Staphylococcus aureus hisS, Histidine--tRNA ligase

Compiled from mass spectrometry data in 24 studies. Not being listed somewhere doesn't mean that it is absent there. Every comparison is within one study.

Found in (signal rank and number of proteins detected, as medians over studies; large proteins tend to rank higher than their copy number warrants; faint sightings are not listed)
• cultured cells | #360 of 1300 (21 studies, middle half 250 to 470)

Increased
• xdrA mutant vs wild type, mid-exponential phase (5 h) — secreted proteins (TCA-precipitated culture supernatant) of Staphylococcus aureus USA300 LAC grown in TSB for 5 h — 2x (n=3)
• A549 cell infection environment vs TSB medium — ciprofloxacin-sensitive Staphylococcus aureus (strain NCTC 8325 background) — 1.7x (n=3)
• monensin-resistant mutant 2 vs susceptible parent strain — Staphylococcus aureus USA300 JE2 strains grown in Mueller-Hinton broth — 2x (n=2)
• monensin-resistant mutant 4 vs susceptible parent strain — Staphylococcus aureus USA300 JE2 strains grown in Mueller-Hinton broth — 1.3x (n=2)

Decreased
• crizotinib (0.5x MIC, 2 h) vs untreated — S. aureus Newman cultured in TSB — 2x (n=3)
• 16 h vs 3 h of growth — secreted proteins from Staphylococcus aureus USA300 LAC cultures grown in TSB — 1.6x (n=4)
• growth in milk vs growth on bovine serum — Staphylococcus aureus JE2 (MRSA) cultures grown on agar — 1.7x (n=5)